**RBM26, RNA binding motif protein 26 in Bos taurus**

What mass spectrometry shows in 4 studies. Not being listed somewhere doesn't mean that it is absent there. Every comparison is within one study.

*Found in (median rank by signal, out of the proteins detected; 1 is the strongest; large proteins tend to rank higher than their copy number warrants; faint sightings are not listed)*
* testis; rank 880 of 4400 (1 study)
* MDBK cells (Bos taurus with Caprine alphaherpesvirus 1); rank 1500 of 3100 (1 study)
* arcuate nucleus; rank 1800 of 4300 (1 study)
* MDBK cells; rank 1600 of 3100 (1 study)
* myoblasts; rank 2700 of 4800 (1 study)